== Zymomonas mobilis truA, tRNA pseudouridine synthase A ==

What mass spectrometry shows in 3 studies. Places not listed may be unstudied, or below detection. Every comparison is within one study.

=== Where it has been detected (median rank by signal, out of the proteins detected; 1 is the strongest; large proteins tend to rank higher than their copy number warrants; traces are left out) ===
cultured cells  rank 1000 of 1600 (2 studies, 990 to 1000)

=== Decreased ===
cellobiose-adapted growth vs glucose growth [cell pellets of Zymomonas mobilis ZM4 expressing Caulobacter crescentus glycosyl hydrolase GH3]: 1.8x (n=3)
0.6 M ethanol vs untreated minimal medium [Zymomonas mobilis ZM4 cultures grown anaerobically]: 1.6x (n=3)
0.15 M isobutanol vs untreated minimal medium [Zymomonas mobilis ZM4 cultures grown anaerobically]: 1.7x (n=4)